**Bacteroides thetaiotaomicron BT_1106 Fructose-bisphosphate aldolase class I**

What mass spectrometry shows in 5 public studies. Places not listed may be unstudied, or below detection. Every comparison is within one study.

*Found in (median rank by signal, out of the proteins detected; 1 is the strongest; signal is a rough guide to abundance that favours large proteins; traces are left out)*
- cultured cells [no. 210 of 1900 (4 studies, 81 to 340)]
- cultured cells (Bacteroides thetaiotaomicron with Agathobacter rectalis) [no. 310 of 2000 (1 study)]

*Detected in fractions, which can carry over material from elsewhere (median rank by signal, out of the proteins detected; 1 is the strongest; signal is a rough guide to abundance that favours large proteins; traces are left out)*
- cultured cells, membranes [no. 740 of 3200 (1 study)]

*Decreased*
- BT1221 (G6PDH) deletion vs wild type — whole cells of Bacteroides thetaiotaomicron VPI-5482 — 2-fold (n=6)